**Dlg2 – Disks large homolog 2, Rattus norvegicus**

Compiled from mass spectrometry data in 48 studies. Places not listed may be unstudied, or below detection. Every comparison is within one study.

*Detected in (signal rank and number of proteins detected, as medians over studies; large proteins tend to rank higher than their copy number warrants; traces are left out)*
- medial prefrontal cortex: no. 200 of 4500 (1 study)
- cerebellum molecular layer: no. 280 of 5100 (1 study)
- medial amygdala: no. 290 of 4500 (1 study)
- neocortex: no. 260 of 3300 (1 study)
- cerebellar white matter: no. 350 of 4900 (1 study)
- lateral septum: no. 350 of 3800 (1 study)
- hippocampus: no. 400 of 4400 (9 studies, middle half 320 to 430)
- visual cortex: no. 320 of 1900 (1 study)
- frontal cortex: no. 610 of 5800 (2 studies, 400 to 820)
- nucleus accumbens: no. 740 of 5900 (2 studies, 330 to 1200)
- cerebral cortex: no. 740 of 3900 (1 study)
- brain: no. 730 of 3200 (9 studies, middle half 610 to 860)
- cortical neurons: no. 940 of 3300 (2 studies, 730 to 1100)
- trigeminal ganglion: no. 1300 of 4800 (1 study)
- neurointermediate lobe of pituitary: no. 1700 of 7400 (2 studies, 1600 to 1700)
- spinal dorsal horn: no. 960 of 1700 (1 study)
- spinal cord: no. 1900 of 5500 (4 studies, 960 to 3000)
- thymus: no. 2000 of 3800 (1 study)
- INS-1E cells: no. 3700 of 10000 (1 study)
- bone marrow mesenchymal stromal cells: no. 3700 of 7300 (1 study)
- kidney: no. 4400 of 7600 (2 studies, 4300 to 4500)

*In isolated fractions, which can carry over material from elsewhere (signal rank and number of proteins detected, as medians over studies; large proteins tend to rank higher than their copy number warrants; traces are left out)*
- forebrain, postsynaptic density lattice: no. 53 of 360 (1 study)
- hippocampus, synaptoneurosomes: no. 220 of 3800 (1 study)
- frontal cortex, synaptosomes: no. 320 of 6700 (1 study)
- prefrontal cortex, synaptosomes: no. 230 of 1800 (1 study)
- cultured neurons, membranes: no. 360 of 2300 (1 study)
- striatum, membranes: no. 370 of 2400 (1 study)
- hippocampus, synaptosomes: no. 430 of 2100 (1 study)

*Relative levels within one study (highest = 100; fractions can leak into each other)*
- brain 100, kidney 3
- fractions of INS-1E cells: cytoplasm 100, whole 57, nucleus 56, membranes 28

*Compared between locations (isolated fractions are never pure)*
- Rattus norvegicus brain; synaptic vesicle fraction vs synaptosome fraction: 38-fold lower (n=3)
- Rattus norvegicus INS-1E cells; membrane fraction vs total lysate: 2.4-fold lower (n=3)
- Rattus norvegicus; liver vs brain: quantified only in brain (n=8, technical repeats)

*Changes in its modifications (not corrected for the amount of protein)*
- S323 phosphorylation (Q63622): differentiated rat L6 myotubes; hyperosmotic stress vs untreated: 5.7-fold higher (n=3)
- S328 phosphorylation (Q63622): differentiated rat L6 myotubes; hyperosmotic stress vs untreated: 6.9-fold higher (n=3)